# DUF1329 domain-containing protein (PA14_13140), Pseudomonas aeruginosa [A0A0H2ZFA6]

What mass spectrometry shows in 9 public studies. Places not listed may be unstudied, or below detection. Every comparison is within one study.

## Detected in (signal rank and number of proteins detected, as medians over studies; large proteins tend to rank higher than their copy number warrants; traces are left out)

  pellicle biofilm: #6 of 1800 (1 study)
  cultured cells: #490 of 2600 (7 studies, 50 to 830)

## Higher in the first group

  Pseudomonas aeruginosa PA14 cultures; SsoPox W263I lactonase vs inactive SsoPox 5A8: 1.7× (n=4)
  Pseudomonas aeruginosa PA14 cultures; SsoPox W263I plus GcL lactonases vs inactive SsoPox 5A8: 2.1× (n=4)

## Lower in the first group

  Pseudomonas aeruginosa PA14 cells grown in metal-replete chemically defined medium; 10 µM calprotectin vs untreated: 1.6× (n=5)
  Pseudomonas aeruginosa UCBPP-PA14 cells in MOPS minimal medium; nutrient-replete growth vs 48 h nitrogen starvation: 4× (n=4)
  Pseudomonas aeruginosa PA14 liquid cultures; 3 h vs 1 h of growth: 1.5× (n=4)